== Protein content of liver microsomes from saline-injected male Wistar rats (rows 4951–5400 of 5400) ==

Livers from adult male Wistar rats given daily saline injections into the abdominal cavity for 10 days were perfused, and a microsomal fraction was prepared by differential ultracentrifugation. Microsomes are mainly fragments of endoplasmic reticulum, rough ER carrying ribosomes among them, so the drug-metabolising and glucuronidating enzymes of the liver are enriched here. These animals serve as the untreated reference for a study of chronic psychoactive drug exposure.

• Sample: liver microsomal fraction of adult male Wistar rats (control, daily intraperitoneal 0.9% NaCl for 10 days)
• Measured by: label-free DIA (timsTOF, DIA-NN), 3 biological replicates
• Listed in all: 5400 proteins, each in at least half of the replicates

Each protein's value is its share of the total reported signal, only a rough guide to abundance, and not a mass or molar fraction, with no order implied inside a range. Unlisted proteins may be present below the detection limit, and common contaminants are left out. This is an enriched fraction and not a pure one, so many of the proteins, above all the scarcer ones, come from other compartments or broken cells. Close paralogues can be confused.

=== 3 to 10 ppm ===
• A0ABK0LG18, Ig-like domain-containing protein
• A0ABK0LJD4, Ig-like domain-containing protein
• A0ABK0LV61, Ig-like domain-containing protein
• AABR07035428.2
• Aars2
• Abcc4
• Abhd11
• Abi3
• Ace
• Ace2
• Acot7
• Actr5
• Agtr1/Agtr1b
• Aif1
• Anapc10
• Angptl8
• Ankrd27
• Ankrd44
• Ap5b1
• Apof
• Arhgef2
• Arih1
• Arrb1
• Arsb
• Aspa
• Atg3
• Atp23
• Bltp2
• Bltp3b
• Borcs5
• Brat1
• Cab39l
• Card6
• Ccdc127
• Ccdc137
• Ccdc141
• Ccnk
• Cd177
• Cd276
• Cd34
• Cdadc1
• Cdk18
• Cers5
• Cert1
• Chkb
• Chpf2
• Chuk
• Clec4m
• Cnot2
• Commd10
• Commd2
• Cop1
• Cptp
• Crcp
• Creb3l3
• Csgalnact1
• Csnk1d
• Csnk2a2
• Cst6
• Cstf1
• Ctla2a
• Ctnnd2
• Ctps1
• Cxxc1
• Cyb561d2
• Cyp4f5
• Daam1
• Dab1
• Daxx
• Ddx10
• Desi2
• Dguok
• Dhx32
• Dhx38
• Dlg3
• Dmbt1
• Dock4
• Dohh
• Dph5
• Efemp1
• Efl1
• Ehd4
• Eif1b
• Elmo1
• ENSRNOG00000062438
• ENSRNOG00000062682
• ENSRNOG00000065406
• ENSRNOG00000066431
• ENSRNOG00000067512
• ENSRNOG00000071091
• Ephb4
• Etl4
• Etnk2
• Exoc3l2
• Fam98c
• Fmo6
• Fryl
• Fzr1
• Gatad2b
• Gcc2
• Gdap2
• Gnl2
• Gnl3l
• Golga1
• Golga3
• Gp5
• Gprc5c
• Gpt2
• Grb7
• Gsk3b
• Gtf2f1
• Gtf2h4
• Hbs1l
• Hgs
• Hps4
• Ighl7
• Ikbkg
• Il17rb
• Insig2
• Ints3
• Ipo9
• Ireb2
• Itga3
• Kdr
• Kics2
• Klb
• Kmt2b
• Kxd1
• Laptm4a
• LOC134486765
• Lox
• Lrp3
• Lrrc41
• Lrrc8c
• Lyz1
• Lztr1
• Maco1
• Mapk14
• Mast3
• Mat2b
• Mcm5
• Mctp2
• Mecp2
• Mecr
• Med19
• Mettl16
• Mfap2
• Mgrn1
• Mib2
• Mief1
• Mipep
• Mmab
• Mon1b
• Mrc2
• Msh2
• Mtm1
• Mtus1
• Mvb12a
• Nat10
• Nde1
• Necap1
• Nek7
• Nek9
• Nelfb
• Nemp1
• Neo1
• Nepro
• Nf1
• Ngdn
• Ngly1
• Nif3l1
• Nmd3
• Nod1
• Nol10
• Nr2f6
• Ntan1
• Nubp1
• Nubpl
• Nudcd2
• Nudcd3
• Nudt8
• Nup188
• Nup214
• Optn
• Oxsm
• P4ha2
• Pag1
• Parg
• Pcmt1
• Pde2a
• Pds5a
• Pex2
• Pigl
• Pkn1
• Pla2g7
• Pla2r1
• Pld1
• Pld4
• Plekhm1
• Plekho2
• Plgrkt
• Plxnb1
• Polr2m
• Polr3d
• Polr3e
• Pomk
• Ppig
• Ppil2
• Ppm1f
• Ppp1r14b
• Ppp6r2
• Pqbp1
• Prkdc
• Prune1
• Prxl2b
• Ptp4a2
• Ptpn11
• Rabac1
• Rabggtb
• Ramp1
• Rap1gds1
• Rbm15
• Rbm26
• Rbm27
• Rcc2
• Relch
• Reln
• Renbp
• Rfc2
• Rfc3
• Rfc4
• Rgp1
• Rhd
• Rilp
• Rnf114
• Rnf31
• Rnpc3
• Rpap1
• Rpp25l
• Rpp38
• Rrp9
• Rtn4rl2
• Sarm1
• Scrib
• Scyl3
• Sez6
• Sfmbt1
• Sh3glb1
• Shroom1
• Slc11a1
• Slc17a3
• Slc1a4
• Slc1a5
• Slc25a2
• Slc25a40
• Slc36a4
• Slc4a2
• Slx9
• Smarcb1
• Smg1
• Smg8
• Snrnp48
• Snx4
• Soat1
• Src
• Srek1
• Srgap2
• Srsf11
• Stag2
• Stap2
• Svil
• Tada1
• Tada3
• Taf4
• Tcn2
• Tcof1
• Tes
• Tfcp2
• Tgfbrap1
• Thada
• Tmem126b
• Tmem127
• Tmem223
• Tmem260
• Traf3
• Traf6
• Trim41
• Trim65
• Trmu
• Tsen34
• Tsr1
• Ttc39b
• Tti1
• Ttll12
• Tubgcp2
• Tubgcp4
• Tubgcp5
• Ube2l6
• Ube2z
• Ubr3
• Ugt1a2
• Upp1
• Urb1
• Usp12
• Utp14a
• Utp20
• Utp6
• Vasn
• Vasp
• Vcpip1
• Vnn3
• Vps36
• Vps39
• Vps52
• Vps8
• Vwce
• Wbp4
• Wdfy2
• Wdr27
• Wdr6
• Whamm
• Xpo4
• Yars2
• Zfp318
• Zfp330
• Zfp687
• Znf652
• Znf830
• Zng1
• Zpr1

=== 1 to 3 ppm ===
• A0ABK0LAC7, Ig-like domain-containing protein
• A0ABK0LDR5, Ig-like domain-containing protein
• A0ABK0M0X0, Ig-like domain-containing protein
• Abcc3
• Abtb1
• Adcy6
• Agpat4
• Agrn
• Akap11
• Arhgap17
• Arhgef5
• Asmtl
• Atg2b
• Atg4b
• Atp2b2
• Axl
• Bloc1s1
• Bola1
• Camk2g
• Casp1
• Ccdc124
• Cd63
• Cdc73
• Cdk11b
• Cdk2
• Chm
• Chst13
• Crat
• Crkl
• Csf1r
• Cul7
• Dcaf5
• Ddx47
• Ddx49
• Ddx60l1
• Depdc5
• Dgkq
• Dnajb5
• Dock7
• Dock9
• Drap1
• Elane
• Eogt
• Epcam
• Epdr1
• Fastkd3
• Fat1
• Fbxl6
• Ganc
• Gbp2
• Gimap4
• Gstm4
• Gzmm
• Heatr3
• Heatr5a
• Hpcal1
• Itfg2
• Jam2
• Khnyn
• Loxl4
• Lsm3
• Ltbp4
• Man2a2
• Map3k5
• Mettl27
• Mre11
• Mroh1
• Ms4a6bl1
• Mthfr
• Nasp
• Ncoa4
• Nipbl
• Npr3
• Nr1h4
• Nt5c
• Nup62
• Nxt1
• Paqr3
• Parp10
• Pcnx3
• Pik3ca
• Plcb1
• Plod2
• Pogz
• Pphln1
• Ppme1
• Prdm10
• Smndc1
• Snx8
• Srms
• Stard4
• Supt5h
• Taf5
• Taf9b
• Tbl1xr1
• Tdrd3
• Tha1
• Trip6
• Trmt1l
• Tsc1
• Ttc19
• Uba7
• Ube2b
• Ube4b
• Usp30
• Usp34
• Vcam1
• Xpo5
• Xpo6
• Xxylt1
• Zc3hc1
• Zer1
• Zfp266
• Znf148
• Zyg11b

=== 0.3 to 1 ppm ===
• Dop1b
• Idnk
• Sdr39u1
• Serpine2
• Tsfm